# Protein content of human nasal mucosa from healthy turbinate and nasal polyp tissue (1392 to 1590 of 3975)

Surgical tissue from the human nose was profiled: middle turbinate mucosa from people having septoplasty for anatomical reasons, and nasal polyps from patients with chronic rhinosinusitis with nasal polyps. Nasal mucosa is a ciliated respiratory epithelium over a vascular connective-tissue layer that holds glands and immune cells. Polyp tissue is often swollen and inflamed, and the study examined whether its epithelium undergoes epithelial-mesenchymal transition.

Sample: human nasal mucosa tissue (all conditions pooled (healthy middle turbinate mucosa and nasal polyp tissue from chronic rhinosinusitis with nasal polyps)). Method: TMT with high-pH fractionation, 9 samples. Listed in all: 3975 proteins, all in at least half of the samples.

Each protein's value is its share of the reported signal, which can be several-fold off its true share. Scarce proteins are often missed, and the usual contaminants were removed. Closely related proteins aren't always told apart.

STAT3: 190 ppm; RPL8: 190 ppm; EPHX2: 190 ppm; BPIFA1: 190 ppm; MYL9: 190 ppm; COQ9: 190 ppm; PSMB6: 190 ppm; MX2: 190 ppm; SF3A3: 190 ppm; NUP188: 190 ppm; DYNC1LI1: 190 ppm; TTLL12: 190 ppm; TXNDC12: 190 ppm; SNX1: 190 ppm; LACTB: 190 ppm; FUCA1: 190 ppm; SPECC1: 190 ppm; FKBP4: 190 ppm; S100P: 190 ppm; NEXN: 190 ppm; TRIOBP: 180 ppm; PRKAA1: 180 ppm; ARHGAP35: 180 ppm; RPRD1B: 180 ppm; FTL: 180 ppm; CD47: 180 ppm; VASP: 180 ppm.
TMX2: 180 ppm; TACSTD2: 180 ppm; SMARCA5: 180 ppm; SRP14: 180 ppm; ABCD3: 180 ppm; SPART: 180 ppm; ARHGEF7: 180 ppm; CD14: 180 ppm; PI4KA: 180 ppm; GPX3: 180 ppm; TXNL1: 180 ppm; OXSR1: 180 ppm; TBCA: 180 ppm; HCLS1: 180 ppm; NRP1: 180 ppm; DSG2: 180 ppm; EMD: 180 ppm; CMAS: 180 ppm; RPL15: 180 ppm; LARP1: 180 ppm; TOR1AIP1: 180 ppm; HNRNPF: 180 ppm; RDX: 180 ppm; SLFN5: 180 ppm; PITHD1: 180 ppm; AP1G1: 180 ppm; TMOD1: 180 ppm.
SAR1A: 180 ppm; PIK3R4: 180 ppm; SEPTIN11: 180 ppm; FUS: 180 ppm; APOD: 180 ppm; ITGAM: 180 ppm; UCHL1: 180 ppm; GPX1: 180 ppm; GMPPA: 180 ppm; ADH7: 180 ppm; GNAO1: 180 ppm; STX12: 180 ppm; EIF1AX: 180 ppm; XRN1: 180 ppm; VAPB: 180 ppm; FDXR: 180 ppm; CYP27A1: 180 ppm; ADPGK: 180 ppm; IGHV3-30: 180 ppm; CUL2: 180 ppm; COX7A2: 180 ppm; TCN1: 180 ppm; Immunoglobulin alpha-2 heavy chain (P0DOX2): 180 ppm; ACY1: 180 ppm; DNAJB4: 180 ppm; JAM3: 180 ppm; NUP62: 180 ppm.
PRKACB: 180 ppm; SPR: 180 ppm; CCDC25: 180 ppm; TXNDC17: 180 ppm; CISD2: 180 ppm; TFRC: 180 ppm; GRIPAP1: 170 ppm; DPM1: 170 ppm; FHL2: 170 ppm; CMPK1: 170 ppm; RPL30: 170 ppm; VWA8: 170 ppm; UBA6: 170 ppm; ATP2B1: 170 ppm; LRRC57: 170 ppm; EIF2AK2: 170 ppm; RPL9: 170 ppm; ALAD: 170 ppm; SPTBN2: 170 ppm; CSNK2A1: 170 ppm; PLPP3: 170 ppm; GIMAP1: 170 ppm; MATN2: 170 ppm; LUC7L2: 170 ppm; AMPD2: 170 ppm; PFAS: 170 ppm; PRPS2: 170 ppm.
WASL: 170 ppm; STRAP: 170 ppm; CRYL1: 170 ppm; ARPC1A: 170 ppm; AKAP13: 170 ppm; SCPEP1: 170 ppm; CD151: 170 ppm; ECPAS: 170 ppm; XRN2: 170 ppm; EXOC6B: 170 ppm; CARMIL1: 170 ppm; SPAG9: 170 ppm; CYB5R3: 170 ppm; HSD17B2: 170 ppm; UBE2I: 170 ppm; CCDC47: 170 ppm; F11R: 170 ppm; MESD: 170 ppm; PRXL2A: 170 ppm; HSPH1: 170 ppm; NHERF1: 170 ppm; COG1: 170 ppm; SNCG: 170 ppm; ANKFY1: 170 ppm; PYCARD: 170 ppm; SERPINA7: 170 ppm; CHMP2A: 170 ppm.
CORO7: 170 ppm; FNDC3A: 170 ppm; PSMD9: 170 ppm; PLPBP: 170 ppm; LMOD1: 170 ppm; PI4K2A: 170 ppm; IGHV4-34: 170 ppm; CTBP1: 170 ppm; MRPL11: 170 ppm; ABCF2: 170 ppm; DLST: 170 ppm; RAB5C: 170 ppm; MON2: 170 ppm; FAM114A1: 170 ppm; PYROXD2: 170 ppm; CNTN1: 170 ppm; NIPSNAP1: 170 ppm; ABCF3: 170 ppm; RAP1GDS1: 170 ppm; MAN2B1: 170 ppm; LAMA2: 170 ppm; GP2: 170 ppm; SERPINF2: 160 ppm; ETHE1: 160 ppm; AIMP1: 160 ppm; EIF3I: 160 ppm; CAP2: 160 ppm.
INPP5A: 160 ppm; GNG12: 160 ppm; ERBIN: 160 ppm; LRRC17: 160 ppm; RABEP1: 160 ppm; TMT1A: 160 ppm; CAPS: 160 ppm; NOP58: 160 ppm; MDN1: 160 ppm; PYM1: 160 ppm; MOXD1: 160 ppm; TXLNA: 160 ppm; LAMP2: 160 ppm; HM13: 160 ppm; BZW2: 160 ppm; SPON1: 160 ppm; LSM4: 160 ppm; SCCPDH: 160 ppm; ZYX: 160 ppm; COX6C: 160 ppm; ASL: 160 ppm; ENTPD1: 160 ppm; NMI: 160 ppm; CTSZ: 160 ppm; MPRIP: 160 ppm; DDX17: 160 ppm; FAM3C: 160 ppm.
GRB2: 160 ppm; CAPZA2: 160 ppm; SAP18: 160 ppm; OGA: 160 ppm; RSU1: 160 ppm; PGGT1B: 160 ppm; DCTN2: 160 ppm; IKBIP: 160 ppm; BCAT2: 160 ppm; MRPS5: 160 ppm.